**DUF4884 domain-containing protein (BT_3183), Bacteroides thetaiotaomicron**

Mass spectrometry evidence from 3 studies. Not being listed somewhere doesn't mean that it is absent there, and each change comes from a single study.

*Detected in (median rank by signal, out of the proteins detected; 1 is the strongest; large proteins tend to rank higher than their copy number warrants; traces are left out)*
cultured cells	no. 820 of 2000 (2 studies, 800 to 830)

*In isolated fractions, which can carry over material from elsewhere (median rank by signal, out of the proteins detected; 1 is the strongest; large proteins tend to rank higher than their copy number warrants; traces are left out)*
cultured cells, membranes	no. 360 of 3200 (1 study)

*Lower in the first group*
whole cells of Bacteroides thetaiotaomicron VPI-5482; BT1221 (G6PDH) deletion vs wild type: 2.1-fold (n=6)